== PMK-1 proximity partners across the whole body of Caenorhabditis elegans, L1 to young adult ==

PMK-1 is the nematode p38 MAP kinase, which is activated by the MAPK kinase SEK-1 and drives innate immune and stress responses. Worms expressed PMK-1 fused to a biotin ligase from the ubiquitous eft-3 promoter, so proteins near the kinase were biotin-labelled from the first larval stage to young adulthood and then captured on streptavidin. The same ligase fused to GFP, expressed the same way, gives the background that the PMK-1 pull-downs are compared against.

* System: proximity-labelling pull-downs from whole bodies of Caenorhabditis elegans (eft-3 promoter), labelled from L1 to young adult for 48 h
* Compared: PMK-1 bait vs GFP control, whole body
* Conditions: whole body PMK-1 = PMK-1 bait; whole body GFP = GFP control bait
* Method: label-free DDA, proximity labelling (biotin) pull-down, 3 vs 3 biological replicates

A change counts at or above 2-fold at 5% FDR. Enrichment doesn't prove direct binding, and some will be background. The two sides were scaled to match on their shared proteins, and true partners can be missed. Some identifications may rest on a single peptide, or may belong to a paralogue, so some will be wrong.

Of 1634 proteins compared, 72 were enriched.

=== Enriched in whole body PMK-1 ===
pmk-1 (Mitogen-activated protein kinase pmk-1): 27x; CELE_ZK484.3 (Histone H1): 21x; mak-1 (MAP kinase-activated protein kinase mak-1): 19x; rnp-6 (Poly(U)-binding-splicing factor rnp-6): 18x; farl-11 (DUF3402 domain-containing protein): 18x; atg-2 (Autophagy-related protein 2): 11x; rae-1 (mRNA export factor rae-1): 11x; C14B9.8 (Probable phosphorylase b kinase regulatory subunit alpha): 9.8x; CELE_ZK858.7 (tRNA (adenine(58)-N(1))-methyltransferase non-catalytic subunit TRM6): 8.6x; mtm-1 (Phosphatidylinositol-3,5-bisphosphate 3-phosphatase mtm-1): 8.5x; CELE_T19B4.5 (Uncharacterized protein): 8.1x; ppk-2 (PIPK domain-containing protein): 8x; rskn-2 (Ribosomal protein S6 kinase): 7.8x; CELE_F58B3.4 (NUC153 domain-containing protein): 6.5x; sek-1 (Dual specificity mitogen-activated protein kinase kinase sek-1): 6.1x; CELE_Y67D8A.2 (Phosphorylase b kinase regulatory subunit): 5.9x; mak-2 (MAP kinase-activated protein kinase mak-2): 5.8x; sftb-6 (Splicing factor 3B subunit 6-like protein): 5.7x; usp-50 (USP domain-containing protein): 5.6x; C33F10.14 (Semialdhyde_dh domain-containing protein): 5.1x; CELE_Y48G1C.10 (Myotubularin phosphatase domain-containing protein): 5x; npp-10 (Nuclear pore complex protein Nup98-Nup96): 4.8x.
CELE_Y50D7A.3 (Phosphorylase kinase): 4.5x; snu-13 (Small nuclear ribonucleoprotein associated homolog 13): 4.4x; gtf-2e2 (Transcription initiation factor IIE subunit beta): 3.9x; lpd-2 (LiPid Depleted): 3.8x; mac-1 (Protein mac-1): 3.7x; sftb-1 (SF3b1 domain-containing protein): 3.7x; CELE_T23G7.3 (G-patch domain-containing protein): 3.6x; fcho-1 (FCH domain Only (FCH stands for Fes/CIP4 homology domain)): 3.6x; cdc-5l (Cell Division Cycle related): 3.3x; CELE_R11H6.5 (DZF domain-containing protein): 3.2x; CELE_H28G03.2 (WW domain-binding protein 11): 3.2x; cyc-2.1 (Cytochrome c 2.1): 3.1x; hsr-9 (Protein hsr-9): 3.1x; rtfo-1 (RNA polymerase-associated protein RTF1 homolog): 3.1x; CELE_T02H6.1 (WD_REPEATS_REGION domain-containing protein): 3.1x; CELE_D2030.3 (Fanconi anemia group I protein): 3.1x; CELE_F18C12.3 (SRF-dependent transcription regulation-associated protein): 3x; egl-8 (1-phosphatidylinositol 4,5-bisphosphate phosphodiesterase): 2.9x; znf-598 (RING-type E3 ubiquitin transferase): 2.8x; Y39B6A.33 (Ribosome biogenesis protein NOP53): 2.8x; cyn-4 (Peptidyl-prolyl cis-trans isomerase 4): 2.8x; rbm-22 (Pre-mRNA-splicing factor RBM22): 2.6x.
sftb-2 (PSP domain-containing protein): 2.6x; paxt-1 (Partner of xrn-2 protein 1): 2.6x; cyn-16 (PPIase cyclophilin-type domain-containing protein): 2.6x; npp-7 (Nuclear Pore complex Protein): 2.6x; wwp-1 (E3 ubiquitin-protein ligase wwp-1): 2.5x; gtf-2f2 (General transcription factor IIF subunit 2): 2.5x; CELE_T01B7.5 (Sas10 domain-containing protein): 2.5x; prp-3 (Yeast PRP (Splicing factor) related): 2.4x; dpl-1 (Transcription factor dpl-1): 2.4x; C48B6.2 (U3 small nucleolar ribonucleoprotein protein imp3): 2.4x; set-26 (Histone-lysine N-methyltransferase set-26): 2.4x; smu-2 (Smu-2 suppressor of mec-8 and unc-52 protein): 2.4x; pbrm-1 (HMG box domain-containing protein): 2.4x; CELE_Y75B8A.7 (U3 small nucleolar ribonucleoprotein protein MPP10): 2.4x; lin-33 (Ras-associating domain-containing protein): 2.3x; cdc-73 (Cell division cycle protein 73): 2.3x; ddx-27 (RNA helicase): 2.3x; K12H4.3 (Ribosome biogenesis protein BRX1 homolog): 2.2x; CELE_M4.1 (FHA domain-containing protein): 2.2x; prp-17 (WD_REPEATS_REGION domain-containing protein): 2.1x; CELE_F57B10.8 (Activator of basal transcription 1): 2.1x; clik-2 (Calponin-like protein clik-2): 2.1x.
CELE_Y71H2B.2 (Phosphorylated adapter RNA export protein): 2.1x; CELE_Y17G7B.12 (RNA exonuclease 4): 2.1x; mdf-1 (MAD (Yeast Mitosis arrest DeFicient) related): 2.1x; lpd-6 (Brix domain-containing protein): 2.1x; nath-10 (RNA cytidine acetyltransferase): 2.1x; T27F2.1 (Uncharacterized protein T27F2.1): 2x.

The enriched set forms the core of a p38 signalling module: the upstream activator SEK-1, and the downstream MAPK-activated kinases MAK-1, MAK-2 and the S6 kinase RSKN-2. Several phosphorylase kinase subunits and phosphoinositide enzymes (MTM-1, PPK-2) also sit near the bait, alongside nuclear RNA-processing factors. The replicates come from two separate runs, so some of the spread between replicates reflects run-to-run differences.